Title: cey-3 (CSD domain-containing protein) in Caenorhabditis elegans

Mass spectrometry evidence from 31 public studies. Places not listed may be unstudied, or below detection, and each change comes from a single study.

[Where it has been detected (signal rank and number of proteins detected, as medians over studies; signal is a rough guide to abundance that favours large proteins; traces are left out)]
* germline — no. 49 of 720 (1 study)
* gonad — no. 95 of 2500 (1 study)
* whole organism — no. 230 of 4100 (6 studies, 170 to 290)
* whole animal — no. 270 of 4300 (5 studies, 140 to 430)
* whole body — no. 440 of 4700 (7 studies, 190 to 690)
* adult worm — no. 520 of 2100 (1 study)
* whole worm — no. 500 of 1400 (1 study)
* young adult — no. 960 of 3000 (4 studies, 300 to 1600)
* intestine — no. 1200 of 2200 (1 study)
* larva — no. 2100 of 3300 (1 study)

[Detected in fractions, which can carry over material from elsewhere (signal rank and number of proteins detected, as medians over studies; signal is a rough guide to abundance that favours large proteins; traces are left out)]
* whole animal, polysomes — no. 290 of 2900 (1 study)
* whole-animal lysate, soluble fraction — no. 1200 of 4000 (1 study)
* whole animal, insoluble fraction — no. 1200 of 3900 (1 study)

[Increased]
* single whole adult Caenorhabditis elegans worms | adult day 10 vs adult day 5 | 1.6-fold (n=10)
* insoluble fraction of lysate from non-synchronized hsp-17 deletion Caenorhabditis elegans heated at 37 °C | added Hsp16.2 vs no added chaperone | 2.6-fold (n=4)
* young adult Caenorhabditis elegans worms | vhl-1(ok161) mutant vs wild type | 1.7-fold (n=3)
* whole day 5 adult Caenorhabditis elegans worms | rpn-6 RNAi vs empty vector RNAi | 2.3-fold (n=3)
* 1-day-old adult Caenorhabditis elegans sek-1 mutant worms | cisplatin (300 ug/ml, 6 h) vs untreated, in sek-1 mutants | 1.4-fold (n=4)

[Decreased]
* insoluble protein aggregates from Caenorhabditis elegans | day 6 vs day 0, wild type | 1.8-fold (n=3)
* insoluble fraction of lysate from non-synchronized hsp-17 deletion Caenorhabditis elegans heated at 37 °C | added Sip1 vs no added chaperone | 1.6-fold (n=4)
* whole adult C. elegans worms | day 15 vs day 1 of adulthood, wild type | 1.8-fold (n=4)
* whole adult Caenorhabditis elegans worms fed E. coli HT115 | adult day 12 vs adult day 2, both control RNAi | 1.6-fold (n=5)
* whole wild-type Caenorhabditis elegans worms grown on E. coli | metformin (100 mM) vs untreated, in wild-type worms | 2-fold (n=3)

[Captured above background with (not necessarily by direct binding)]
* immunoprecipitates from wild-type Caenorhabditis elegans at day 5 of adulthood | anti-Lys48-linked polyubiquitin IP vs anti-FLAG control IP | 5.2-fold (n=3)
* streptavidin bead pull-downs from gravid adult Caenorhabditis elegans lysate | unmodified C RNA bait vs beads only | 8.7-fold (n=3)
* RNA pull-downs from UV-crosslinked young adult Caenorhabditis elegans lysates | gfp::lin-41 mRNA pulldown vs no-target control | 17-fold (n=3)
* RNA pull-downs from UV-crosslinked young adult Caenorhabditis elegans lysates | gld-1::gfp mRNA pulldown vs no-target control | 35-fold (n=3)
* RNA pull-downs of endogenous transcripts from UV-crosslinked young adult Caenorhabditis elegans N2 lysates | gld-1 mRNA pulldown vs no-target control | 28-fold (n=2)
* RNA pull-downs of endogenous transcripts from UV-crosslinked young adult Caenorhabditis elegans N2 lysates | lin-41 mRNA pulldown vs no-target control | 14-fold (n=2)
* oligo(dT) pull-downs from young adult wild-type Caenorhabditis elegans worms | UV-crosslinked vs non-crosslinked oligo(dT) capture, wild type | 6.4-fold (n=2)

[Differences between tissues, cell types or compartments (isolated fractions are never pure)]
* Caenorhabditis elegans | gonad vs intestine, single-worm tissue | 30-fold higher (n=6)
* Caenorhabditis elegans | gonad vs intestine, tissue pooled from five worms | 9.2-fold higher (n=4)
* Caenorhabditis elegans | gonad vs intestine | 140-fold higher (n=3)